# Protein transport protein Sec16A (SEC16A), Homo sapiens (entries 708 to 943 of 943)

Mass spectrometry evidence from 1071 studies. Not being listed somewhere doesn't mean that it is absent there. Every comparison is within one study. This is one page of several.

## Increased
- triple-negative breast tumor vs matched adjacent non-tumor tissue — surgically resected breast tissue from patients with triple-negative breast cancer — 2.1× (n=9)
- BT-549 triple-negative breast cancer cells vs non-tumorigenic MCF-10A cells — human BT-549 breast cancer cells vs human MCF-10A breast epithelial cells — 1.6× (n=9)
- colorectal cancer tumor vs adjacent normal tissue — colon tissue from colorectal cancer patients — 2.9× (n=45)
- gefitinib-resistant HCC827/GR vs parental HCC827 — human HCC827 lung adenocarcinoma cells — 1.6× (n=3)
- CSC-enriched spheroids in serum-free 3D culture vs adherent parental cells in serum-containing medium — human HCT116 colorectal cancer cells — 5.1× (n=3)
- 50 µM mitragynine (24 h) vs DMSO vehicle — human HT-29 colorectal adenocarcinoma cells — 1.7× (n=5)
- ionizing radiation-induced senescence vs proliferating cells — human hTERT RPE-1 retinal pigment epithelial cells — 1.5× (n=4)
- induced hepatocytes vs iPSCs, both control — induced hepatocytes differentiated from human iPSCs in culture vs human induced pluripotent stem cells — 1.8× (n=5)
- day 10 vs day 0 of neuronal differentiation — H9 human embryonic stem cells differentiating into induced neurons by NGN2 induction — 1.4× (n=2)
- day 12 vs day 0 of neuronal differentiation — H9 human embryonic stem cells differentiating into induced neurons by NGN2 induction — 1.4× (n=2)
- Crohn's disease vs healthy control — intestinal biopsies (ileum or colon) from newly diagnosed, treatment-naive patients and healthy controls — 1.5× (n=67)
- JC polyomavirus infection (day 28) vs mock infection — small extracellular vesicles from the supernatant of human iPSC-derived astrocytes — 2.2× (n=4)
- iPSC-derived endothelial cells (day 21) vs undifferentiated iPSCs — human iPSC-derived endothelial cells vs human induced pluripotent stem cells — 4.2× (n=3)
- day 17 of differentiation vs day 0 — human induced pluripotent stem cells differentiated into keratinocytes in culture — 2.3× (n=5)
- day 13 of differentiation vs day 0 iPSCs — human Ff-I01 iPSCs differentiated into hepatocyte-like cells in 2D culture — 1.5× (n=3)
- day 17 of differentiation vs day 0 iPSCs — human Ff-I01 iPSCs differentiated into hepatocyte-like cells in 2D culture — 1.8× (n=2)
- day 21 of differentiation vs day 0 iPSCs — human Ff-I01 iPSCs differentiated into hepatocyte-like cells in 2D culture — 3× (n=3)
- ATP6V1E1 knockdown vs non-targeting control — lysosomes isolated by Lyso-IP from human K562 CRISPRi cells (total lysosomal extract) — 3.6× (n=3)
- differentiation day 4 (96 h) vs proliferating myoblasts (day -1) — immortalized human KM155C25 skeletal muscle satellite cells — 1.3× (n=3)
- hepatocellular carcinoma tumor vs adjacent non-tumor tissue — liver tissue from patients with hepatocellular carcinoma — 1.7× (n=124)
- 10 nM R1881 vs ethanol vehicle — human LNCaP cells grown in charcoal-stripped serum medium — 1.6× (n=3)
- TGF-β1 (10 days) vs untreated — human MCF10A cells — 1.5× (n=2)
- palbociclib (7 days) vs DMSO, serum-free medium for the last 24 h — human MDA-MB-231 breast cancer cells — 1.4× (n=3)
- H2O2 (5 min) vs untreated — chromatin fraction of human U2OS cells — 2.5× (n=4)
- H2O2 (20 min) vs untreated — chromatin fraction of human U2OS cells — 1.6× (n=4)
- 1 nM R1881 for 28 h vs DMSO — human VCaP prostate cancer cells after 2 days in hormone-deprived medium — 1.6× (n=3)

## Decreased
- PeS-9 (4 µM, 48 h) vs DMSO vehicle — human 22Rv1 prostate cancer cells — 1.5× (n=3)
- actinomycin D + nutlin-3a vs untreated — human A549 lung carcinoma cells (lysate) — 2× (n=3)
- adipogenic differentiation (14 days) vs undifferentiated — human bone marrow-derived mesenchymal stromal cells expanded in culture — 2× (n=5)
- cortical organoids (BrainPhys medium) vs undifferentiated iPSCs — 10-week cortical organoids differentiated from human induced pluripotent stem cells vs human induced pluripotent stem cells (UCLiOO017-A-1 line) — 4.6× (n=3)
- 60 days of differentiation vs undifferentiated stem cells — human neocortex-derived neuroepithelial stem cell cultures — 1.9× (n=3)
- 90 days of differentiation vs undifferentiated stem cells — human neocortex-derived neuroepithelial stem cell cultures — 2.6× (n=3)
- Barrett's esophagus vs normal esophagus — esophageal biopsies from humans — 2.1× (n=5)
- ATPAF1, ATPAF2 and FMC1 triple knockout vs wild type — mitoplasts from human HEK293 cells — 1.5× (n=2)
- HNF4A DNA-binding domain deletion vs wild type, at day 9 — hepatic progenitor cells (day 9 of differentiation) derived from human embryonic stem cells — 1.7× (n=4)
- day 7 vs day 0 of differentiation — human imBMEP-A immortalized bone marrow erythroid progenitor cells — 2.5× (n=8)
- iPSC 201B7 vs parental dermal fibroblasts — human induced pluripotent stem cells 201B7 vs human dermal fibroblasts HDF1388 in culture — 2.1× (n=3)
- apical-out suspension culture vs Matrigel culture, both in differentiation medium for 6 days — human jejunal enteroids derived from adult stem cells — 1.7× (n=4)
- CL1-5 cell line vs CL1-0 cell line — membrane proteins from human lung adenocarcinoma cell lines — 2.8× (n=3)
- squamous cell carcinoma vs adenocarcinoma — primary non-small cell lung tumours from patients — 1.6× (n=24)
- 100 nM crenolanib vs DMSO control — extracellular vesicles secreted by human MOLM-14 acute myeloid leukemia cells — 1.8× (n=3)
- 10 nM crenolanib plus 50 nM HPI-1 vs DMSO control — extracellular vesicles secreted by human MOLM-14 acute myeloid leukemia cells — 1.5× (n=3)
- pancreatoblastoma vs normal — formalin-fixed paraffin-embedded pancreas tissue from people — 4× (n=9)
- pancreatic ductal adenocarcinoma vs normal — formalin-fixed paraffin-embedded pancreas tissue from people — 2.1× (n=9)
- pancreatoblastoma vs acinar cell carcinoma — formalin-fixed paraffin-embedded pancreas tissue from people — 2.9× (n=10)
- day 8 vs day 0 of neuronal induction, 3D culture — human ReNcell neural stem cells differentiated into neurons — 1.4× (n=2)
- day 18 vs day 0 of neuronal induction, 3D culture — human ReNcell neural stem cells differentiated into neurons — 1.7× (n=2)
- retinoic acid in 10% FBS for 6 days vs undifferentiated — human SH-SY5Y neuroblastoma cells — 1.5× (n=3)

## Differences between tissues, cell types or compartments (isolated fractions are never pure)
- late vs early endosomes, infected without amphotericin B — Homo sapiens A549 cells — 1.8× lower (n=3)
- CAF secretome vs colorectal cancer cell secretome — Homo sapiens culture medium — 1.3× higher (n=9)
- nucleus vs cytosol, resting cells — Homo sapiens CD4+ T cells — 2.8× lower (n=3)
- membrane/organelle fraction vs cytosol, resting cells — Homo sapiens CD4+ T cells — 2.2× lower (n=3)
- nucleus vs cytoplasm in mock-infected cells — Homo sapiens cultured cells — 4.4× lower (n=4)
- supermeres vs extracellular vesicle pellet, 2D culture — conditioned medium of human DiFi colorectal cancer cells — 4.9× lower (n=3)
- supermeres vs extracellular vesicle pellet, 3D culture — conditioned medium of human DiFi colorectal cancer cells — quantified only in EV pellet 3D (n=3)
- epithelium overlying fibroblastic foci vs IPF alveoli — laser-capture microdissected formalin-fixed lung tissue from humans — 2.2× higher (n=11)
- fibroblasts vs iPSCs — Homo sapiens — 1.6× higher (n=3)
- foreskin fibroblasts vs H9 embryonic stem cells — Homo sapiens — 1.5× higher (n=3)
- foreskin fibroblasts vs HS980 embryonic stem cells — Homo sapiens — 1.3× higher (n=3)
- nuclear vs cytoplasmic fraction, mock-infected — Homo sapiens foreskin fibroblasts — 1.6× higher (n=3)
- HCT116 vs HCT15 cells, both with BSA vehicle — Homo sapiens — 2× lower (n=6)
- nuclear fraction vs cytoplasmic fraction — Homo sapiens HEK293F cells — 4.4× higher (n=4)
- HT-29 cells vs iPSCs — Homo sapiens — 1.7× higher (n=3)
- HUVECs vs iPSCs — Homo sapiens — 4.5× higher (n=3)
- 100,000 g pellet vs 10,000 g pellet — extracellular vesicles from conditioned medium of human Jurkat cells — 2.2× higher (n=3)
- KURAMOCHI vs OVSAHO cells — Homo sapiens — 2× higher (n=6)
- KURAMOCHI vs CAOV3 cells — Homo sapiens — 1.8× higher (n=6)
- MCF-7 vs HEK293 cells — Homo sapiens — 1.8× higher (n=3)
- MoVes vs small EVs — extracellular vesicles from human MDA-MB-231 breast cancer cells — 2.7× lower (n=3)
- nucleus vs whole cell input — human neural stem cells — 1.7× lower (n=4)
- PC3 vs 22RV1 cells, both vehicle controls in full medium — Homo sapiens — 2.9× lower (n=2)
- RKO cells vs iPSCs — Homo sapiens — 2.4× higher (n=3)

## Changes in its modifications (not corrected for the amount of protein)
- K1313 acetylation (O15027): HDAC3 knockout with catalytically inactive HDAC3 vs wild type — human HAP1 cells — 1.5× higher (n=3)
- S1069 phosphorylation (O15027): okadaic acid vs untreated — human retinal pigment epithelial cells — 1.4× lower (n=3)
- S1069 phosphorylation (O15027): DYRK1A(WT)-SFB overexpression vs parental — human RPE-1 retinal pigment epithelial cells — 1.6× lower (n=4)
- S1069 phosphorylation (O15027): kinase-dead DYRK1A(K188R)-SFB vs wild-type DYRK1A-SFB overexpression — human RPE-1 retinal pigment epithelial cells — 1.5× higher (n=4)
- S122 phosphorylation (O15027): 10% serum (10 min) vs untreated — human HaCaT cells — 4.4× lower (n=4)
- S122 phosphorylation (O15027): 10% serum (10 min) vs untreated — human ML-1 cells — 3.1× lower (n=4)
- S1222 and/or S1228 and/or S1229 phosphorylation (O15027): differentiated adipocytes (solvent) vs preadipocytes — differentiated human SGBS adipocytes at day 12 vs human SGBS preadipocytes — 2.4× higher (n=4)
- S1223 phosphorylation (O15027): DYRK1A(WT)-SFB overexpression vs parental — human RPE-1 retinal pigment epithelial cells — 1.7× higher (n=4)
- S1223 phosphorylation (O15027): kinase-dead DYRK1A(K188R)-SFB vs wild-type DYRK1A-SFB overexpression — human RPE-1 retinal pigment epithelial cells — 1.6× lower (n=4)
- S1228 and/or S1229 phosphorylation (O15027): USP7 inhibitor (4 h) vs untreated — human retinal pigment epithelial cells — 1.5× higher (n=2)
- S1228 and/or S1229 phosphorylation (O15027): okadaic acid vs untreated — human retinal pigment epithelial cells — 1.6× higher (n=3)
- S1229 phosphorylation (O15027): MRTX1257 (24 h) vs DMSO — human SW837 colorectal cancer cells — 1.6× higher (n=4)
- S1305 phosphorylation (O15027): differentiated adipocytes (solvent) vs preadipocytes — differentiated human SGBS adipocytes at day 12 vs human SGBS preadipocytes — 9.7× lower (n=4)
- S1327 phosphorylation (O15027): 30 min anti-IgM stimulation vs unstimulated, both with DMSO solvent — human BL-2 Burkitt lymphoma cells — 1.6× lower (n=2)
- S1327 phosphorylation (O15027): activation for 15 min vs unstimulated — human Jurkat T cells — 2.7× higher (n=3)
- S1327 phosphorylation (O15027): activation for 18 h vs unstimulated — human Jurkat T cells — 2.1× higher (n=3)
- S1327 phosphorylation (O15027): brigatinib (2.5 µM, 1 h) vs untreated — human OVCAR-8 ovarian cancer cells — 1.5× lower (n=3)
- S1327 phosphorylation (O15027): brigatinib (2.5 µM, 24 h) vs untreated — human OVCAR-8 ovarian cancer cells — 1.7× lower (n=3)
- S1327 phosphorylation (O15027): hypoxia and glucose deprivation vs normoxia and glucose-replete — human T24 bladder cancer cells — 1.9× lower (n=3)
- S1347 phosphorylation (O15027): MRTX1257 (72 h) vs DMSO — human SW837 colorectal cancer cells — 1.7× higher (n=4)
- S1353 phosphorylation (O15027): MRTX1257 (72 h) vs DMSO — human SW837 colorectal cancer cells — 3.9× higher (n=4)
- S1356 phosphorylation (O15027): 10% serum (10 min) vs untreated — human HaCaT cells — 3.3× lower (n=4)
- S1356 phosphorylation (O15027): MRTX1257 (24 h) vs DMSO — human MIA PaCa-2 pancreatic cancer cells — 1.4× lower (n=4)
- S1356 phosphorylation (O15027): 2 µM rosiglitazone vs solvent control — differentiated human SGBS adipocytes at day 12 — 1.6× lower (n=4)
- S1356 phosphorylation (O15027): differentiated adipocytes (solvent) vs preadipocytes — differentiated human SGBS adipocytes at day 12 vs human SGBS preadipocytes — 2.7× higher (n=4)
- S1359 phosphorylation (O15027): activation for 18 h vs unstimulated — human Jurkat T cells — 1.9× lower (n=3)
- S1359 phosphorylation (O15027): PIM3 overexpression vs control — human liver cancer cells — 11× lower (n=3)
- S1359 phosphorylation (O15027): cisplatin for 24 h vs untreated, V5 control cells — human OVCAR5 ovarian cancer cells — 6× higher (n=4)
- S1362 phosphorylation (O15027): LB-100 (4 µM, 12 h) vs untreated — human SW-480 colorectal adenocarcinoma cells — 2.4× higher (n=4)
- S1369 phosphorylation (O15027): glucagon vs vehicle — human hepatocellular carcinoma cells, phosphopeptide-enriched — 2.8× higher (n=4)
- S1369 phosphorylation (O15027): 10% serum (10 min) vs untreated — human ML-1 cells — 1.6× higher (n=4)
- S1369 phosphorylation (O15027): 2 µM rosiglitazone vs solvent control — differentiated human SGBS adipocytes at day 12 — 2× higher (n=4)
- S1372 phosphorylation (O15027): Salmonella infection (30 min) vs uninfected — human HCT116 cells — 1.8× higher (n=3)
- S1389 phosphorylation (O15027): 10% serum (10 min) vs untreated — human cardiac myocytes (HCM) in culture — 2.6× higher (n=4)
- S1389 phosphorylation (O15027): additional 10% serum (10 min) vs untreated — human SU-DHL-4 cells — 3.6× higher (n=4)
- S187 phosphorylation (O15027): 10% serum (10 min) vs untreated — human ML-1 cells — 30× lower (n=4)
- S1939 phosphorylation (O15027): SCF (8 min) vs untreated — human skin-derived mast cells cultured from skin — 1.8× higher (n=3)
- S1939 phosphorylation (O15027): SCF (8 min) vs untreated — human skin-derived mast cells cultured from foreskin tissue — 1.8× higher (n=3)
- S1964 phosphorylation (O15027): 30 min anti-IgM stimulation vs unstimulated, both with DMSO solvent — human BL-2 Burkitt lymphoma cells — 1.4× higher (n=2)
- S1964 phosphorylation (O15027): 10% serum (10 min) vs untreated — human BT-474 cells — 1.7× higher (n=4)
- S1964 phosphorylation (O15027): 10% serum (10 min) vs untreated — human cardiac myocytes (HCM) in culture — 2.1× higher (n=4)
- S1964 phosphorylation (O15027): 10% serum (10 min) vs untreated — human DLD-1 cells — 1.9× higher (n=4)
- S1964 phosphorylation (O15027): 10% serum (10 min) vs untreated — human HaCaT cells — 1.7× higher (n=4)
- S1964 phosphorylation (O15027): activation for 15 min vs unstimulated — human Jurkat T cells — 2.3× higher (n=3)
- S1964 phosphorylation (O15027): activation for 6 h vs unstimulated — human Jurkat T cells — 1.7× higher (n=3)
- S1964 phosphorylation (O15027): activation for 18 h vs unstimulated — human Jurkat T cells — 1.6× higher (n=3)
- S1964 phosphorylation (O15027): EGF 5 nM (10 min) vs unstimulated in TAMR cells — human MCF7 breast cancer cells — 12× higher (n=3)
- S1964 phosphorylation (O15027): MRTX1257 (24 h) vs DMSO — human MIA PaCa-2 pancreatic cancer cells — 1.4× lower (n=4)
- S1964 phosphorylation (O15027): 10% serum (10 min) vs untreated — human MIA PaCa-2 cells — 1.5× higher (n=4)
- S1964 phosphorylation (O15027): okadaic acid vs untreated — human retinal pigment epithelial cells — 1.8× higher (n=3)
- S1964 phosphorylation (O15027): DYRK1A(WT)-SFB overexpression vs parental — human RPE-1 retinal pigment epithelial cells — 1.3× lower (n=4)
- S1964 phosphorylation (O15027): kinase-dead DYRK1A(K188R)-SFB vs wild-type DYRK1A-SFB overexpression — human RPE-1 retinal pigment epithelial cells — 1.6× higher (n=4)
- S1964 phosphorylation (O15027): SCF (8 min) vs untreated — human skin-derived mast cells cultured from skin — 12× higher (n=3)
- S1964 phosphorylation (O15027): SCF (30 min) vs untreated — human skin-derived mast cells cultured from skin — 18× higher (n=3)
- S1964 phosphorylation (O15027): SCF (8 min) vs untreated — human skin-derived mast cells cultured from foreskin tissue — 12× higher (n=3)
- S1964 phosphorylation (O15027): SCF (30 min) vs untreated — human skin-derived mast cells cultured from foreskin tissue — 18× higher (n=3)
- S1964 phosphorylation (O15027): trametinib (1 µM, 2 h) vs DMSO — human WM239a melanoma cells stably expressing BRAF V600E — 3× lower (n=4)
- S201 phosphorylation (O15027): 10% serum (10 min) vs untreated — human cardiac myocytes (HCM) in culture — 2.1× higher (n=4)
- S201 phosphorylation (O15027): 10% serum (10 min) vs untreated — human DLD-1 cells — 2.3× higher (n=4)
- S201 phosphorylation (O15027): 10% serum (10 min) vs untreated — human ML-1 cells — 2.1× higher (n=4)
- S2022 phosphorylation (O15027): hypoxia and glucose deprivation vs normoxia and glucose-replete — human 5637 bladder cancer cells — 1.8× higher (n=3)
- S2022 phosphorylation (O15027): 10% serum (10 min) vs untreated — human BT-474 cells — 1.6× higher (n=4)
- S2022 phosphorylation (O15027): 10% serum (10 min) vs untreated — human DLD-1 cells — 1.9× higher (n=4)
- S2022 phosphorylation (O15027): vvDD-IL2 vaccinia virus infection vs mock — human PANC-1 pancreatic carcinoma cells — 1.3× lower (n=4)
- S2022 phosphorylation (O15027): DYRK1A(WT)-SFB overexpression vs parental — human RPE-1 retinal pigment epithelial cells — 1.7× higher (n=4)
- S2037 phosphorylation (O15027): okadaic acid vs untreated — human retinal pigment epithelial cells — 3.9× higher (n=3)
- S2042 phosphorylation (O15027): okadaic acid vs untreated — human retinal pigment epithelial cells — 3.3× higher (n=3)
- S2073 phosphorylation (O15027): USP7 inhibitor (4 h) vs untreated — human retinal pigment epithelial cells — 1.3× higher (n=2)
- S2073 phosphorylation (O15027): okadaic acid vs untreated — human retinal pigment epithelial cells — 1.4× higher (n=3)
- S2081 phosphorylation (O15027): 30 min anti-IgM stimulation vs unstimulated, both with DMSO solvent — human BL-2 Burkitt lymphoma cells — 1.6× higher (n=2)
- S2081 phosphorylation (O15027): USP7 inhibitor (4 h) vs untreated — human retinal pigment epithelial cells — 1.6× higher (n=2)
- S2081 phosphorylation (O15027): okadaic acid vs untreated — human retinal pigment epithelial cells — 4.2× higher (n=3)
- S2083 phosphorylation (O15027): CT45 siRNA vs control siRNA, untreated — human 59M ovarian cancer cells — 2.6× lower (n=4)
- S2083 phosphorylation (O15027): 30 min anti-IgM stimulation vs unstimulated, both with DMSO solvent — human BL-2 Burkitt lymphoma cells — 1.6× higher (n=2)
- S2083 phosphorylation (O15027): 10% serum (10 min) vs untreated — human cardiac myocytes (HCM) in culture — 1.8× higher (n=4)
- S2083 phosphorylation (O15027): 10% serum (10 min) vs untreated — human DLD-1 cells — 1.7× higher (n=4)
- S2083 phosphorylation (O15027): MRTX1257 (72 h) vs DMSO — human NCI-H358 lung cancer cells — 1.5× higher (n=4)
- S2083 phosphorylation (O15027): vvDD-IL2 vaccinia virus infection vs mock — human PANC-1 pancreatic carcinoma cells — 1.3× lower (n=4)
- S2083 phosphorylation (O15027): USP7 inhibitor (2 h) vs untreated — human retinal pigment epithelial cells — 1.4× higher (n=3)
- S2083 phosphorylation (O15027): USP7 inhibitor (4 h) vs untreated — human retinal pigment epithelial cells — 1.5× higher (n=2)
- S2083 phosphorylation (O15027): DYRK1B-SFB overexpression (doxycycline, 36 h) vs DYRK1B control line — human RPE1 epithelial cells — 1.4× higher (n=2)
- S2083 phosphorylation (O15027): SCF (8 min) vs untreated — human skin-derived mast cells cultured from skin — 2.3× higher (n=3)
- S2083 phosphorylation (O15027): SCF (30 min) vs untreated — human skin-derived mast cells cultured from skin — 2.2× higher (n=3)
- S2083 phosphorylation (O15027): SCF (8 min) vs untreated — human skin-derived mast cells cultured from foreskin tissue — 2.3× higher (n=3)
- S2083 phosphorylation (O15027): SCF (30 min) vs untreated — human skin-derived mast cells cultured from foreskin tissue — 2.2× higher (n=3)
- S2083 phosphorylation (O15027): MRTX1257 (72 h) vs DMSO — human SW837 colorectal cancer cells — 1.4× higher (n=4)
- S2083 phosphorylation (O15027): hypoxia and glucose deprivation vs normoxia and glucose-replete — human T24 bladder cancer cells — 2.2× higher (n=3)
- S2083 phosphorylation (O15027): hypertonic shock for 5 min vs untreated control — human WTC11 induced pluripotent stem cells in pluripotency medium — 3× higher (n=4)
- S2271 phosphorylation (O15027): MRTX1257 (24 h) vs DMSO — human MIA PaCa-2 pancreatic cancer cells — 1.4× higher (n=4)
- S2271 phosphorylation (O15027): hypoxia and glucose deprivation vs normoxia and glucose-replete — human T24 bladder cancer cells — 2.2× higher (n=3)
- S2280 phosphorylation (O15027): 10% serum (10 min) vs untreated — human cardiac myocytes (HCM) in culture — 9.7× lower (n=4)
- S2291 phosphorylation (O15027): 10% serum (10 min) vs untreated — human MIA PaCa-2 cells — 50× higher (n=4)
- S2295 phosphorylation (O15027): 10% serum (10 min) vs untreated — human cardiac myocytes (HCM) in culture — 1.5× lower (n=4)
- S2295 phosphorylation (O15027): 10% serum (10 min) vs untreated — human DLD-1 cells — 2.3× lower (n=4)
- S28 phosphorylation (O15027): LB-100 (4 µM, 12 h) vs untreated — human SW-480 colorectal adenocarcinoma cells — 1.9× higher (n=4)
- S29 phosphorylation (O15027): 10% serum (10 min) vs untreated — human HepG2 cells — 1.5× lower (n=4)
- S29 phosphorylation (O15027): MRTX1257 (24 h) vs DMSO — human MIA PaCa-2 pancreatic cancer cells — 1.4× lower (n=4)
- S29 phosphorylation (O15027): vvDD-IL2 vaccinia virus infection vs mock — human PANC-1 pancreatic carcinoma cells — 1.4× lower (n=4)
- S296 phosphorylation (O15027): 10% serum (10 min) vs untreated — human BT-474 cells — 2.6× higher (n=4)
- S314 phosphorylation (O15027): 30 min anti-IgM stimulation vs unstimulated, both with DMSO solvent — human BL-2 Burkitt lymphoma cells — 1.5× lower (n=2)
- S314 phosphorylation (O15027): MRTX1257 (72 h) vs DMSO — human NCI-H358 lung cancer cells — 1.3× higher (n=4)
- S314 phosphorylation (O15027): MRTX1257 (24 h) vs DMSO — human MIA PaCa-2 pancreatic cancer cells — 1.4× lower (n=4)
- S314 phosphorylation (O15027): vvDD-IL2 vaccinia virus infection vs mock — human PANC-1 pancreatic carcinoma cells — 1.5× lower (n=4)
- S314 phosphorylation (O15027): SCF (8 min) vs untreated — human skin-derived mast cells cultured from skin — 2.8× lower (n=3)
- S314 phosphorylation (O15027): LB-100 (4 µM, 12 h) vs untreated — human SW-480 colorectal adenocarcinoma cells — 2× higher (n=4)
- S331 phosphorylation (O15027): hypoxia and glucose deprivation vs normoxia and glucose-replete — human 5637 bladder cancer cells — 4.9× higher (n=3)
- S331 phosphorylation (O15027): 10% serum (10 min) vs untreated — human DLD-1 cells — 1.9× lower (n=4)
- S331 phosphorylation (O15027): MRTX1257 (72 h) vs DMSO — human NCI-H358 lung cancer cells — 1.7× higher (n=4)
- S331 phosphorylation (O15027): 10% serum (10 min) vs untreated — human HaCaT cells — 2.4× lower (n=4)
- S331 phosphorylation (O15027): DYRK1A knockdown (doxycycline 72 h) vs same cells without doxycycline — human U251 glioblastoma cells carrying doxycycline-inducible shRNA — 2.4× lower (n=4)
- S342 phosphorylation (O15027): okadaic acid vs untreated — human retinal pigment epithelial cells — 1.6× lower (n=3)
- S520 phosphorylation (O15027): 10% serum (10 min) vs untreated — human HaCaT cells — 21× higher (n=4)
- S524 phosphorylation (O15027): 10% serum (10 min) vs untreated — human cardiac myocytes (HCM) in culture — 52× higher (n=4)
- S534 phosphorylation (O15027): 10% serum (10 min) vs untreated — human MIA PaCa-2 cells — 2.1× higher (n=4)
- S559 phosphorylation (O15027): 10% serum (10 min) vs untreated — human DLD-1 cells — 2.5× lower (n=4)
- S559 phosphorylation (O15027): Salmonella infection (30 min) vs uninfected — human HCT116 cells — 3× higher (n=3)
- S559 phosphorylation (O15027): Salmonella infection (2 h) vs uninfected — human HCT116 cells — 2.3× higher (n=3)
- S561 phosphorylation (O15027): 10% serum (10 min) vs untreated — human BT-474 cells — 20× higher (n=4)
- S561 phosphorylation (O15027): 10% serum (10 min) vs untreated — human DLD-1 cells — 9.4× lower (n=4)
- S561 phosphorylation (O15027): 10% serum (10 min) vs untreated — human HaCaT cells — 21× higher (n=4)
- S569 phosphorylation (O15027): monkeypox virus infection (24 h) vs mock — human foreskin fibroblast HFF-1 cells — 2.1× lower (n=5)
- S587 phosphorylation (O15027): 10% serum (10 min) vs untreated — human MIA PaCa-2 cells — 78× lower (n=4)
- S587 phosphorylation (O15027): 10% serum (10 min) vs untreated — human ML-1 cells — 61× higher (n=4)
- S589 phosphorylation (O15027): 10% serum (10 min) vs untreated — human BT-474 cells — 2× higher (n=4)
- S589 phosphorylation (O15027): 10% serum (10 min) vs untreated — human cardiac myocytes (HCM) in culture — 1.9× higher (n=4)
- S589 phosphorylation (O15027): 10% serum (10 min) vs untreated — human DLD-1 cells — 1.5× higher (n=4)
- S589 phosphorylation (O15027): 10% serum (10 min) vs untreated — human HepG2 cells — 190× lower (n=4)
- S595 phosphorylation (O15027): CT45 siRNA vs control siRNA, untreated — human 59M ovarian cancer cells — 2.9× lower (n=4)
- S595 phosphorylation (O15027): kinase-dead DYRK1A(K188R)-SFB vs wild-type DYRK1A-SFB overexpression — human RPE-1 retinal pigment epithelial cells — 1.4× higher (n=4)
- S775 phosphorylation (O15027): 10% serum (10 min) vs untreated — human BT-474 cells — 3× higher (n=4)
- S891 phosphorylation (O15027): CRP-XL (10 µg/ml, 5 min) vs resting — washed blood platelets from healthy adult volunteers — 1.3× lower (n=5)
- T129 phosphorylation (O15027): 10% serum (10 min) vs untreated — human BT-474 cells — 110× higher (n=4)
- T2054 phosphorylation (O15027): 30 min anti-IgM stimulation vs unstimulated, both with DMSO solvent — human BL-2 Burkitt lymphoma cells — 2.3× higher (n=2)
- T2054 phosphorylation (O15027): 10% serum (10 min) vs untreated — human BT-474 cells — 1.6× higher (n=4)
- T2054 phosphorylation (O15027): 10% serum (10 min) vs untreated — human cardiac myocytes (HCM) in culture — 2.9× higher (n=4)
- T2054 phosphorylation (O15027): VEGFA (15 min) vs untreated — human coronary artery endothelial cells in culture — 5.3× higher (n=4)
- T2054 phosphorylation (O15027): 10% serum (10 min) vs untreated — human DLD-1 cells — 2.2× higher (n=4)
- T2054 phosphorylation (O15027): 10% serum (10 min) vs untreated — human HaCaT cells — 1.6× higher (n=4)
- T2054 phosphorylation (O15027): FGF4 (1 h) vs untreated — human MCF-7 breast cancer cells — 2.2× higher (n=3)
- T2054 phosphorylation (O15027): MRTX1257 (24 h) vs DMSO — human MIA PaCa-2 pancreatic cancer cells — 1.6× lower (n=4)
- T2054 phosphorylation (O15027): 10% serum (10 min) vs untreated — human ML-1 cells — 1.9× higher (n=4)
- T2054 phosphorylation (O15027): USP7 inhibitor (4 h) vs untreated — human retinal pigment epithelial cells — 1.7× higher (n=2)
- T2054 phosphorylation (O15027): okadaic acid vs untreated — human retinal pigment epithelial cells — 2.5× higher (n=3)
- T2054 phosphorylation (O15027): differentiated adipocytes (solvent) vs preadipocytes — differentiated human SGBS adipocytes at day 12 vs human SGBS preadipocytes — quantified only in preadipocytes (n=4)
- T2054 phosphorylation (O15027): LB-100 (4 µM, 12 h) vs untreated — human SW-480 colorectal adenocarcinoma cells — 1.9× higher (n=4)
- T2054 phosphorylation (O15027): MRTX1257 (24 h) vs DMSO — human SW837 colorectal cancer cells — 1.6× lower (n=4)
- T593 phosphorylation (O15027): CT45 siRNA vs control siRNA, untreated — human 59M ovarian cancer cells — 2.1× lower (n=4)
- T593 phosphorylation (O15027): 10% serum (10 min) vs untreated — human cardiac myocytes (HCM) in culture — 1.8× higher (n=4)
- T600 phosphorylation (O15027): 10% serum (10 min) vs untreated — human BT-474 cells — 98× lower (n=4)
- Y1009 phosphorylation (O15027): 10% serum (10 min) vs untreated — human ML-1 cells — 4.3× higher (n=4)
- Y1202 phosphotyrosine (O15027): pirtobrutinib vs DMSO in BTK L528W cells — human TMD8 lymphoma cells expressing BTK — 2.3× lower (n=3)
- Y1209 phosphorylation (O15027): regorafenib, selumetinib, vemurafenib and GDC-0994 combination vs vehicle — human SW620 colorectal carcinoma cells — 2× higher (n=2)
- Y1291 phosphorylation (O15027): regorafenib, selumetinib, vemurafenib and GDC-0994 combination vs vehicle — human SW620 colorectal carcinoma cells — 2.8× higher (n=2)
- Y1291 phosphotyrosine (O15027): pirtobrutinib vs DMSO in BTK L528W cells — human TMD8 lymphoma cells expressing BTK — 2× lower (n=3)
- Y1339 phosphorylation (O15027): brigatinib (2.5 µM, 1 h) vs untreated — human OVCAR-8 ovarian cancer cells — 1.7× lower (n=3)
- Y1339 phosphorylation (O15027): brigatinib (2.5 µM, 24 h) vs untreated — human OVCAR-8 ovarian cancer cells — 1.7× lower (n=3)
- Y1339 phosphotyrosine (O15027): BTK L528W vs wild-type BTK, both DMSO-treated — human TMD8 lymphoma cells expressing BTK — 1.5× higher (n=2)
- Y1339 phosphotyrosine (O15027): pirtobrutinib vs DMSO in wild-type BTK cells — human TMD8 lymphoma cells expressing BTK — 1.4× higher (n=2)
- Y1380 phosphorylation (O15027): regorafenib, selumetinib, vemurafenib and GDC-0994 combination vs vehicle — human SW620 colorectal carcinoma cells — 1.9× higher (n=2)
- Y1405 phosphorylation (O15027): additional 10% serum (10 min) vs untreated — human SU-DHL-4 cells — 17× lower (n=4)
- Y489 tyrosine phosphorylation (O15027): 3-IB-PP1 (15 min) vs DMSO — human TMD8 B-cell lymphoma cells expressing analog-sensitive CSK-T266G — 2.8× higher (n=2)
- Y991 tyrosine phosphorylation (O15027): CSK inhibitor (15 min) vs DMSO — human DOHH2 B-cell lymphoma cells — 1.5× lower (n=3)
- Y991 tyrosine phosphorylation (O15027): CSK inhibitor (120 min) vs DMSO — human DOHH2 B-cell lymphoma cells — 2.7× lower (n=3)
- Y991 tyrosine phosphorylation (O15027): 3-IB-PP1 (15 min) vs DMSO — human TMD8 B-cell lymphoma cells expressing analog-sensitive CSK-T266G — 2.2× higher (n=2)